# BT_3232, Gluconate 5-dehydrogenase in Bacteroides thetaiotaomicron [Q8A2S3]

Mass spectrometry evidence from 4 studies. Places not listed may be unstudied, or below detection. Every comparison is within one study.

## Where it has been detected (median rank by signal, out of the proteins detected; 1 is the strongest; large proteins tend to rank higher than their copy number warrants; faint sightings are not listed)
cultured cells [#200 of 1900 (4 studies, 170 to 290)]
cultured cells (Bacteroides thetaiotaomicron with Agathobacter rectalis) [#230 of 2000 (1 study)]

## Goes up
mucin vs glucose as sole carbon source — Bacteroides thetaiotaomicron VPI-5482 cultures in minimal medium — 3.8x (n=3)